**RFC4 (AAA domain-containing protein), Gallus gallus**

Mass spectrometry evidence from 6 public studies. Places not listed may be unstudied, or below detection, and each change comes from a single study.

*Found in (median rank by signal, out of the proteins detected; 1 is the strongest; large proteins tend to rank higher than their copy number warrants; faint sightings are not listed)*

* DT40 cells [rank 720 of 5100 (2 studies, 480 to 970)]
* midbrain [rank 1100 of 5800 (1 study)]
* chondrogenic micromass culture [rank 1300 of 5900 (1 study)]
* bursa of Fabricius (Gallus gallus with Reticuloendotheliosis virus) [rank 1600 of 5600 (1 study)]

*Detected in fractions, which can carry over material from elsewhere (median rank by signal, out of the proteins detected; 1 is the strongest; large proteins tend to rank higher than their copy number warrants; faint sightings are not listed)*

* DT40 cells, chromatin [rank 380 of 4200 (1 study)]

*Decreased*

* day 15 vs day 1 of chondrogenic culture [chondrogenic micromass cultures from chicken embryonic limb bud chondroprogenitor cells]: 2.9-fold (n=3)
* day 6 vs day 1 of chondrogenic culture [chondrogenic micromass cultures from chicken embryonic limb bud chondroprogenitor cells]: 2.8-fold (n=3)

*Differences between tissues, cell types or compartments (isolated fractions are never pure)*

* migrasomes (collagen) vs cell body [Gallus gallus embryo cells]: 1.3-fold lower (n=3)